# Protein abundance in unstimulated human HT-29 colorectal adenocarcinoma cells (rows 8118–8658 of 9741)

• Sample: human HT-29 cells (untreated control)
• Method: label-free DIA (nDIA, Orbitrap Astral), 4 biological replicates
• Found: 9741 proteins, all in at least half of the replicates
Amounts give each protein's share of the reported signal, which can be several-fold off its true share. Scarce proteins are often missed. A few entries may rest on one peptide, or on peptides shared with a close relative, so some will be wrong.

| symbol | share (ppm) | found in |
| --- | --- | --- |
| RANGRF | 3.5 | 4/4 |
| ARHGAP42 | 3.5 | 4/4 |
| TMEM129 | 3.5 | 4/4 |
| TSC22D2 | 3.5 | 4/4 |
| WIPI1 | 3.5 | 4/4 |
| SPRED2 | 3.5 | 4/4 |
| OAF | 3.5 | 4/4 |
| RASSF6 | 3.5 | 4/4 |
| ZSWIM1 | 3.5 | 4/4 |
| ZC3H3 | 3.5 | 4/4 |
| SLC35D1 | 3.5 | 4/4 |
| EXT1 | 3.5 | 4/4 |
| WRAP73 | 3.5 | 4/4 |
| SLC26A6 | 3.5 | 4/4 |
| MAGED4 | 3.5 | 2/4 |
| STS | 3.5 | 4/4 |
| NCOA4 | 3.5 | 4/4 |
| CFLAR | 3.5 | 4/4 |
| TRERF1 | 3.5 | 4/4 |
| ZNF414 | 3.5 | 3/4 |
| PKN3 | 3.5 | 4/4 |
| PRPH | 3.5 | 4/4 |
| RNF128 | 3.5 | 4/4 |
| DOT1L | 3.5 | 4/4 |
| DENND6A | 3.5 | 4/4 |
| SERINC5 | 3.5 | 4/4 |
| C11orf52 | 3.4 | 4/4 |
| LIAS | 3.4 | 4/4 |
| CARD8 | 3.4 | 4/4 |
| C2orf72 | 3.4 | 4/4 |
| SNRNP48 | 3.4 | 4/4 |
| RNF146 | 3.4 | 4/4 |
| GKAP1 | 3.4 | 4/4 |
| TBC1D25 | 3.4 | 4/4 |
| EDEM2 | 3.4 | 4/4 |
| CLK2 | 3.4 | 4/4 |
| SENP6 | 3.4 | 4/4 |
| LRP8 | 3.4 | 4/4 |
| ZNF57 | 3.4 | 4/4 |
| GRB14 | 3.4 | 4/4 |
| UGT2A3 | 3.4 | 4/4 |
| MIS18BP1 | 3.4 | 4/4 |
| ZFAND3 | 3.4 | 4/4 |
| CDK11A | 3.4 | 4/4 |
| TANGO6 | 3.4 | 4/4 |
| C3orf38 | 3.4 | 4/4 |
| QPCT | 3.4 | 4/4 |
| USP38 | 3.4 | 4/4 |
| LYSMD1 | 3.4 | 4/4 |
| NFATC3 | 3.4 | 4/4 |
| MPV17 | 3.4 | 4/4 |
| FURIN | 3.4 | 4/4 |
| TTC7A | 3.4 | 4/4 |
| TBC1D8 | 3.4 | 4/4 |
| CCDC71 | 3.4 | 4/4 |
| ZFYVE21 | 3.4 | 4/4 |
| MCRIP2 | 3.4 | 4/4 |
| INO80B | 3.4 | 4/4 |
| EVI5 | 3.4 | 4/4 |
| THUMPD2 | 3.4 | 4/4 |
| PABIR1 | 3.4 | 4/4 |
| RSPRY1 | 3.4 | 4/4 |
| GRAMD1B | 3.4 | 4/4 |
| ILDR1 | 3.4 | 4/4 |
| FOXM1 | 3.4 | 4/4 |
| NOL12 | 3.4 | 4/4 |
| RUSC1 | 3.4 | 4/4 |
| PLCG2 | 3.4 | 4/4 |
| R3HCC1L | 3.4 | 4/4 |
| CINP | 3.4 | 4/4 |
| PITX2 | 3.4 | 4/4 |
| INSIG1 | 3.4 | 4/4 |
| RPP21 | 3.4 | 4/4 |
| SMPD3 | 3.4 | 4/4 |
| NEU3 | 3.3 | 4/4 |
| NEK4 | 3.3 | 4/4 |
| TMEM39A | 3.3 | 4/4 |
| SCNM1 | 3.3 | 4/4 |
| LTBR | 3.3 | 4/4 |
| GORAB | 3.3 | 4/4 |
| LARP6 | 3.3 | 4/4 |
| PPP1R35 | 3.3 | 4/4 |
| ZDHHC9 | 3.3 | 4/4 |
| TOPORS | 3.3 | 4/4 |
| ARAP2 | 3.3 | 4/4 |
| ZBTB9 | 3.3 | 4/4 |
| TMEM53 | 3.3 | 4/4 |
| SNAPC4 | 3.3 | 4/4 |
| MIB2 | 3.3 | 4/4 |
| NMES1 | 3.3 | 4/4 |
| HGSNAT | 3.3 | 4/4 |
| YY1AP1 | 3.3 | 4/4 |
| TMEM161B | 3.3 | 4/4 |
| CLCN6 | 3.3 | 4/4 |
| TRIM15 | 3.3 | 4/4 |
| PDE8B | 3.3 | 4/4 |
| DYNC2I1 | 3.3 | 4/4 |
| PGAP6 | 3.3 | 4/4 |
| MAP3K11 | 3.3 | 4/4 |
| ACOT4 | 3.3 | 4/4 |
| ZNF330 | 3.3 | 4/4 |
| RNF167 | 3.3 | 4/4 |
| ERICH1 | 3.3 | 4/4 |
| LRR1 | 3.3 | 4/4 |
| FBXL3 | 3.3 | 4/4 |
| FAM204A | 3.3 | 4/4 |
| HBP1 | 3.3 | 4/4 |
| RBL1 | 3.3 | 4/4 |
| CENPW | 3.3 | 3/4 |
| CD302 | 3.3 | 4/4 |
| STXBP4 | 3.3 | 4/4 |
| ARHGAP11A | 3.3 | 4/4 |
| FUNDC1 | 3.3 | 4/4 |
| NAPB | 3.3 | 4/4 |
| TMCO6 | 3.3 | 4/4 |
| AIF1L | 3.3 | 4/4 |
| SOS2 | 3.3 | 4/4 |
| IL17RA | 3.3 | 4/4 |
| GPATCH2L | 3.3 | 4/4 |
| GBP4 | 3.3 | 4/4 |
| KITLG | 3.3 | 4/4 |
| HEPH | 3.3 | 4/4 |
| PIK3R3 | 3.3 | 4/4 |
| PKIB | 3.3 | 4/4 |
| NAGPA | 3.3 | 4/4 |
| TNIP2 | 3.2 | 4/4 |
| SERPINA3 | 3.2 | 4/4 |
| CSPP1 | 3.2 | 4/4 |
| TBC1D31 | 3.2 | 4/4 |
| NUDT18 | 3.2 | 4/4 |
| JMJD8 | 3.2 | 4/4 |
| POC1A | 3.2 | 4/4 |
| BSN | 3.2 | 3/4 |
| C6orf89 | 3.2 | 4/4 |
| ABHD4 | 3.2 | 4/4 |
| EMC9 | 3.2 | 4/4 |
| ZC3H12A | 3.2 | 4/4 |
| ZNF131 | 3.2 | 4/4 |
| PIGL | 3.2 | 4/4 |
| LIPH | 3.2 | 4/4 |
| KRT23 | 3.2 | 4/4 |
| RTL10 | 3.2 | 4/4 |
| FBXW2 | 3.2 | 4/4 |
| APOBEC3G | 3.2 | 4/4 |
| IL10RB | 3.2 | 4/4 |
| CDCA7 | 3.2 | 4/4 |
| TMEM127 | 3.2 | 4/4 |
| MAGEF1 | 3.2 | 4/4 |
| C9orf72 | 3.2 | 4/4 |
| SETD1B | 3.2 | 4/4 |
| ACP5 | 3.2 | 3/4 |
| PTOV1 | 3.2 | 4/4 |
| ZBTB39 | 3.2 | 4/4 |
| MLH3 | 3.2 | 4/4 |
| FBXL8 | 3.2 | 4/4 |
| TAF13 | 3.2 | 4/4 |
| MKRN1 | 3.2 | 4/4 |
| SHH | 3.2 | 4/4 |
| REX1BD | 3.2 | 4/4 |
| COQ10A | 3.2 | 4/4 |
| KCNK6 | 3.2 | 4/4 |
| OGG1 | 3.2 | 4/4 |
| TCEAL1 | 3.2 | 4/4 |
| OSCP1 | 3.2 | 4/4 |
| CYP3A5 | 3.2 | 4/4 |
| ZBED6 | 3.2 | 4/4 |
| ULK1 | 3.2 | 4/4 |
| AASDH | 3.2 | 4/4 |
| CBS | 3.2 | 3/4 |
| FBXW5 | 3.2 | 4/4 |
| GSTO2 | 3.2 | 4/4 |
| TNFRSF10A | 3.2 | 4/4 |
| ADAM8 | 3.2 | 4/4 |
| CACNB2 | 3.2 | 4/4 |
| RHOBTB3 | 3.2 | 4/4 |
| TMEM131L | 3.2 | 4/4 |
| PRKCH | 3.2 | 4/4 |
| ZFPM1 | 3.1 | 4/4 |
| NR2F1 | 3.1 | 4/4 |
| TMEM208 | 3.1 | 4/4 |
| EPM2AIP1 | 3.1 | 4/4 |
| CRACDL | 3.1 | 4/4 |
| VSIR | 3.1 | 4/4 |
| CEP120 | 3.1 | 4/4 |
| CDKN1C | 3.1 | 4/4 |
| MAML2 | 3.1 | 4/4 |
| ZNF696 | 3.1 | 4/4 |
| POLL | 3.1 | 4/4 |
| VGLL1 | 3.1 | 4/4 |
| SLC25A43 | 3.1 | 4/4 |
| OVOL2 | 3.1 | 4/4 |
| ARHGEF19 | 3.1 | 4/4 |
| CNTN1 | 3.1 | 3/4 |
| DNAL1 | 3.1 | 4/4 |
| FZR1 | 3.1 | 4/4 |
| CEP57 | 3.1 | 4/4 |
| GRK3 | 3.1 | 4/4 |
| IKZF2 | 3.1 | 4/4 |
| CYP4F11 | 3.1 | 4/4 |
| RILPL1 | 3.1 | 4/4 |
| PGCKA1 | 3.1 | 4/4 |
| SPATA2 | 3.1 | 4/4 |
| SH3PXD2A | 3.1 | 4/4 |
| PIGA | 3.1 | 4/4 |
| BBS2 | 3.1 | 4/4 |
| GNG7 | 3.1 | 4/4 |
| NECTIN3 | 3.1 | 4/4 |
| POLH | 3.1 | 3/4 |
| PELI1 | 3.1 | 4/4 |
| RCOR2 | 3.1 | 4/4 |
| NUDT22 | 3.1 | 4/4 |
| FOXO3 | 3.1 | 4/4 |
| BCL7A | 3.1 | 4/4 |
| YJU2B | 3.1 | 4/4 |
| PLEKHJ1 | 3.1 | 4/4 |
| FUT8 | 3.1 | 4/4 |
| IKZF5 | 3.1 | 4/4 |
| EME1 | 3.1 | 4/4 |
| CDH17 | 3 | 4/4 |
| CRPPA | 3 | 4/4 |
| TMEM50B | 3 | 4/4 |
| N4BP2L2 | 3 | 4/4 |
| TMEM219 | 3 | 4/4 |
| GATAD1 | 3 | 4/4 |
| GLMP | 3 | 4/4 |
| C9orf152 | 3 | 4/4 |
| CEACAM7 | 3 | 4/4 |
| DYNC2LI1 | 3 | 4/4 |
| FGFR4 | 3 | 4/4 |
| CDC7 | 3 | 4/4 |
| TMEM120B | 3 | 4/4 |
| CASD1 | 3 | 4/4 |
| DEGS1 | 3 | 4/4 |
| HECA | 3 | 4/4 |
| PGAP2 | 3 | 4/4 |
| PRR14 | 3 | 4/4 |
| ASB7 | 3 | 4/4 |
| LRP6 | 3 | 4/4 |
| FOSL2 | 3 | 4/4 |
| BLZF1 | 3 | 4/4 |
| LIN37 | 3 | 4/4 |
| GALNT10 | 3 | 4/4 |
| RBM41 | 3 | 4/4 |
| LSM10 | 3 | 4/4 |
| FGFR3 | 3 | 4/4 |
| EXO1 | 3 | 4/4 |
| LIN52 | 3 | 4/4 |
| IL22RA1 | 3 | 4/4 |
| ZHX1-C8orf76 | 3 | 4/4 |
| NCALD | 3 | 4/4 |
| ADAM28 | 3 | 4/4 |
| CLDN1 | 3 | 4/4 |
| IKBKE | 3 | 4/4 |
| SRCIN1 | 3 | 4/4 |
| UBE3D | 3 | 4/4 |
| SLC29A3 | 3 | 4/4 |
| SREBF1 | 3 | 4/4 |
| ZNF827 | 3 | 4/4 |
| ZFHX3 | 3 | 4/4 |
| ENKD1 | 3 | 4/4 |
| EZH1 | 3 | 4/4 |
| FANCF | 3 | 4/4 |
| REXO1 | 3 | 4/4 |
| UBE2J2 | 3 | 4/4 |
| ERLN | 3 | 4/4 |
| CDKL5 | 3 | 4/4 |
| PLCE1 | 3 | 4/4 |
| PDSS1 | 3 | 4/4 |
| CDCA2 | 3 | 4/4 |
| ZNF646 | 3 | 4/4 |
| NEO1 | 3 | 4/4 |
| SMPD1 | 2.9 | 4/4 |
| ADCK2 | 2.9 | 4/4 |
| SCNN1A | 2.9 | 4/4 |
| POLR3G | 2.9 | 4/4 |
| ZNF195 | 2.9 | 4/4 |
| ZSCAN26 | 2.9 | 4/4 |
| SOX4 | 2.9 | 4/4 |
| AP5B1 | 2.9 | 4/4 |
| IFT70B | 2.9 | 4/4 |
| VWA3A | 2.9 | 3/4 |
| PARVG | 2.9 | 3/4 |
| ZBTB14 | 2.9 | 4/4 |
| DTD2 | 2.9 | 4/4 |
| PCDHGA11 | 2.9 | 4/4 |
| RWDD2B | 2.9 | 4/4 |
| SEC14L4 | 2.9 | 4/4 |
| RNF166 | 2.9 | 4/4 |
| ZNF611 | 2.9 | 4/4 |
| RINL | 2.9 | 4/4 |
| CEP104 | 2.9 | 4/4 |
| SEMA3F | 2.9 | 4/4 |
| RAB40B | 2.9 | 4/4 |
| YY2 | 2.9 | 4/4 |
| CTSO | 2.9 | 2/4 |
| SPRY1 | 2.9 | 4/4 |
| TEDC1 | 2.9 | 4/4 |
| KCTD15 | 2.9 | 4/4 |
| STK40 | 2.9 | 3/4 |
| ADAM22 | 2.9 | 4/4 |
| PKNOX1 | 2.9 | 4/4 |
| BCL3 | 2.9 | 4/4 |
| DPYD | 2.9 | 4/4 |
| CDC42EP3 | 2.9 | 4/4 |
| LTBP3 | 2.9 | 4/4 |
| KATNIP | 2.9 | 4/4 |
| ZBTB44 | 2.9 | 4/4 |
| DIP2C | 2.9 | 4/4 |
| LEPROT | 2.9 | 4/4 |
| NKAPD1 | 2.9 | 4/4 |
| SUCO | 2.9 | 4/4 |
| UNC50 | 2.9 | 4/4 |
| CENPP | 2.9 | 4/4 |
| NEDD9 | 2.9 | 4/4 |
| SMIM26 | 2.9 | 4/4 |
| USP30 | 2.9 | 4/4 |
| PIK3CG | 2.9 | 4/4 |
| FAM174A | 2.9 | 4/4 |
| CLGN | 2.9 | 4/4 |
| KRTCAP3 | 2.9 | 4/4 |
| KMT5C | 2.8 | 4/4 |
| ZNF608 | 2.8 | 4/4 |
| IFT80 | 2.8 | 4/4 |
| UBXN2B | 2.8 | 4/4 |
| CENPK | 2.8 | 4/4 |
| PAGR1 | 2.8 | 4/4 |
| HEMK1 | 2.8 | 4/4 |
| CEP83 | 2.8 | 4/4 |
| ASAP3 | 2.8 | 4/4 |
| ZBTB12 | 2.8 | 4/4 |
| FAAP100 | 2.8 | 4/4 |
| GK5 | 2.8 | 4/4 |
| BICRAL | 2.8 | 4/4 |
| FKTN | 2.8 | 4/4 |
| UBOX5 | 2.8 | 4/4 |
| TGFBR1 | 2.8 | 4/4 |
| ZSCAN21 | 2.8 | 4/4 |
| PRKX | 2.8 | 4/4 |
| GLCCI1 | 2.8 | 4/4 |
| CEBPA | 2.8 | 4/4 |
| SPINDOC | 2.8 | 4/4 |
| PHLDB3 | 2.8 | 4/4 |
| NEURL4 | 2.8 | 4/4 |
| KLF4 | 2.8 | 4/4 |
| NR1H3 | 2.8 | 4/4 |
| TCTN3 | 2.8 | 4/4 |
| BBS7 | 2.8 | 4/4 |
| ARL5A | 2.8 | 4/4 |
| MAP1A | 2.8 | 4/4 |
| TMEM175 | 2.8 | 4/4 |
| KATNBL1 | 2.8 | 4/4 |
| SERGEF | 2.8 | 4/4 |
| ALAS1 | 2.8 | 4/4 |
| TMEM125 | 2.8 | 4/4 |
| PLXND1 | 2.8 | 4/4 |
| ZNF34 | 2.8 | 4/4 |
| SH3BP5L | 2.8 | 4/4 |
| RASL11A | 2.8 | 4/4 |
| ETV3 | 2.8 | 4/4 |
| ZCCHC7 | 2.8 | 4/4 |
| KLHL24 | 2.8 | 4/4 |
| ZNF552 | 2.8 | 4/4 |
| SPAG4 | 2.8 | 4/4 |
| LARGE1 | 2.8 | 4/4 |
| CCSER1 | 2.8 | 4/4 |
| RSAD2 | 2.8 | 4/4 |
| MTFR1 | 2.8 | 4/4 |
| SENP2 | 2.8 | 4/4 |
| SGMS1 | 2.8 | 4/4 |
| METAP1D | 2.8 | 4/4 |
| NDST2 | 2.8 | 4/4 |
| ATP7B | 2.8 | 4/4 |
| SEMA4G | 2.8 | 4/4 |
| VWA1 | 2.8 | 4/4 |
| MLX | 2.7 | 4/4 |
| CCP110 | 2.7 | 4/4 |
| ABTB2 | 2.7 | 4/4 |
| PIGH | 2.7 | 4/4 |
| FBXO9 | 2.7 | 4/4 |
| KDM6B | 2.7 | 4/4 |
| R3HCC1 | 2.7 | 4/4 |
| COX18 | 2.7 | 4/4 |
| ZNF777 | 2.7 | 4/4 |
| PHLPP2 | 2.7 | 4/4 |
| STK11 | 2.7 | 4/4 |
| MID1 | 2.7 | 4/4 |
| ULBP3 | 2.7 | 4/4 |
| PLAUR | 2.7 | 4/4 |
| SNX19 | 2.7 | 4/4 |
| POLR1H | 2.7 | 4/4 |
| ZNF436 | 2.7 | 4/4 |
| ZBTB32 | 2.7 | 4/4 |
| RC3H2 | 2.7 | 4/4 |
| SOD3 | 2.7 | 4/4 |
| GMCL1 | 2.7 | 4/4 |
| ADIPOR1 | 2.7 | 4/4 |
| GBP7 | 2.7 | 4/4 |
| PLA2R1 | 2.7 | 4/4 |
| ZKSCAN8 | 2.7 | 4/4 |
| TMEM231 | 2.7 | 4/4 |
| CHD9 | 2.7 | 4/4 |
| H2BC18/H2BC9 | 2.7 | 3/4 |
| ARSB | 2.7 | 4/4 |
| MTCL1 | 2.7 | 4/4 |
| MPV17L2 | 2.7 | 4/4 |
| ARID3A | 2.7 | 4/4 |
| CDK15 | 2.7 | 4/4 |
| C16orf89 | 2.7 | 3/4 |
| PLEKHA3 | 2.7 | 4/4 |
| RASEF | 2.7 | 4/4 |
| IFI27L2 | 2.7 | 4/4 |
| MFSD12 | 2.7 | 4/4 |
| TLR1 | 2.7 | 3/4 |
| ELOF1 | 2.7 | 3/4 |
| JOSD2 | 2.7 | 4/4 |
| ZNF174 | 2.7 | 4/4 |
| WDFY2 | 2.7 | 4/4 |
| EFNA5 | 2.7 | 4/4 |
| MMRN1 | 2.7 | 3/4 |
| CD99L2 | 2.7 | 4/4 |
| CEP152 | 2.7 | 4/4 |
| PHLDA3 | 2.7 | 4/4 |
| DCDC1 | 2.7 | 4/4 |
| ENTPD2 | 2.7 | 4/4 |
| TRIM34 | 2.7 | 4/4 |
| DGCR2 | 2.7 | 4/4 |
| RTN2 | 2.7 | 4/4 |
| MYC | 2.7 | 4/4 |
| SNX21 | 2.7 | 4/4 |
| ZNF189 | 2.7 | 4/4 |
| AEBP2 | 2.7 | 4/4 |
| ZNF446 | 2.7 | 4/4 |
| CCRL2 | 2.7 | 4/4 |
| ZNF317 | 2.7 | 4/4 |
| ZNF627 | 2.7 | 4/4 |
| TM2D3 | 2.7 | 4/4 |
| FOXJ2 | 2.6 | 4/4 |
| RGPD5 | 2.6 | 4/4 |
| BDP1 | 2.6 | 4/4 |
| SLC45A4 | 2.6 | 4/4 |
| XK | 2.6 | 4/4 |
| PEX11G | 2.6 | 4/4 |
| KLHDC3 | 2.6 | 4/4 |
| MEX3B | 2.6 | 4/4 |
| ZNF12 | 2.6 | 4/4 |
| ZNF710 | 2.6 | 4/4 |
| LMF1 | 2.6 | 4/4 |
| FEM1C | 2.6 | 4/4 |
| GPC4 | 2.6 | 4/4 |
| MYRF | 2.6 | 4/4 |
| ECM1 | 2.6 | 4/4 |
| ANKRD62 | 2.6 | 3/4 |
| DNAH1 | 2.6 | 4/4 |
| TSNARE1 | 2.6 | 4/4 |
| PRELID1 | 2.6 | 4/4 |
| PKD2 | 2.6 | 4/4 |
| ZBTB43 | 2.6 | 4/4 |
| TAF1B | 2.6 | 4/4 |
| RNF41 | 2.6 | 4/4 |
| ZNF845 | 2.6 | 4/4 |
| PLXNA3 | 2.6 | 4/4 |
| BCL6 | 2.6 | 4/4 |
| PSD4 | 2.6 | 4/4 |
| RNF168 | 2.6 | 4/4 |
| SENP5 | 2.6 | 4/4 |
| ZC3H10 | 2.6 | 4/4 |
| MFSD9 | 2.6 | 4/4 |
| PORCN | 2.6 | 4/4 |
| NDST1 | 2.6 | 4/4 |
| SEMA3B | 2.6 | 4/4 |
| GPRIN1 | 2.6 | 4/4 |
| MCM10 | 2.6 | 4/4 |
| ABHD17A | 2.6 | 4/4 |
| ANKRD13D | 2.6 | 4/4 |
| FRS2 | 2.6 | 4/4 |
| SLC38A9 | 2.6 | 4/4 |
| ZNF532 | 2.6 | 4/4 |
| GTF3C6 | 2.6 | 4/4 |
| IMMP2L | 2.6 | 4/4 |
| TEC | 2.6 | 4/4 |
| FUT11 | 2.6 | 4/4 |
| GMFG | 2.6 | 4/4 |
| FERRY3 | 2.6 | 4/4 |
| B4GALNT3 | 2.6 | 4/4 |
| GINM1 | 2.6 | 4/4 |
| LIX1L | 2.6 | 3/4 |
| TNFSF10 | 2.6 | 4/4 |
| STYK1 | 2.6 | 4/4 |
| ZMAT5 | 2.6 | 4/4 |
| GALNT11 | 2.6 | 4/4 |
| ZNF576 | 2.6 | 3/4 |
| TRANK1 | 2.6 | 4/4 |
| ARF1 | 2.6 | 4/4 |
| TLCD3A | 2.6 | 4/4 |
| IP6K2 | 2.6 | 3/4 |
| ANO9 | 2.6 | 4/4 |
| PMS2P11 | 2.6 | 4/4 |
| EMP3 | 2.6 | 3/4 |
| NSUN7 | 2.6 | 3/4 |
| MIER2 | 2.6 | 4/4 |
| VAV1 | 2.6 | 4/4 |
| CEP63 | 2.6 | 4/4 |
| CASP9 | 2.6 | 4/4 |
| AFMID | 2.6 | 4/4 |
| ACAP3 | 2.6 | 4/4 |
| DEAF1 | 2.6 | 4/4 |
| TMEM44 | 2.5 | 4/4 |
| FADS3 | 2.5 | 4/4 |
| CEP164 | 2.5 | 4/4 |
| CDIN1 | 2.5 | 4/4 |
| GZF1 | 2.5 | 4/4 |
| ARHGEF26 | 2.5 | 4/4 |
| EPHB2 | 2.5 | 4/4 |
| CAV2 | 2.5 | 4/4 |
| CEMIP | 2.5 | 4/4 |
| TIMP2 | 2.5 | 4/4 |
| TCN2 | 2.5 | 4/4 |
| ZBTB3 | 2.5 | 4/4 |
| METTL4 | 2.5 | 4/4 |
| SYNE4 | 2.5 | 4/4 |
| ZBTB45 | 2.5 | 4/4 |
| ELF4 | 2.5 | 4/4 |
| BCL2L12 | 2.5 | 4/4 |
| DUS4L | 2.5 | 4/4 |
| ADGRF1 | 2.5 | 4/4 |
| KLHL12 | 2.5 | 4/4 |
| NFATC2 | 2.5 | 4/4 |
| GUCA2A | 2.5 | 4/4 |
| RAD54L2 | 2.5 | 4/4 |
| CCDC85B | 2.5 | 3/4 |
| F3 | 2.5 | 4/4 |
| RTKN2 | 2.5 | 4/4 |
| SSH1 | 2.5 | 4/4 |
| POMT2 | 2.5 | 4/4 |
| ZNF888 | 2.5 | 4/4 |
| NUDT7 | 2.5 | 4/4 |
| PRSS22 | 2.5 | 4/4 |
| TEF | 2.5 | 4/4 |
| TRAF5 | 2.5 | 4/4 |
| MMP24OS | 2.5 | 4/4 |
| MPND | 2.5 | 4/4 |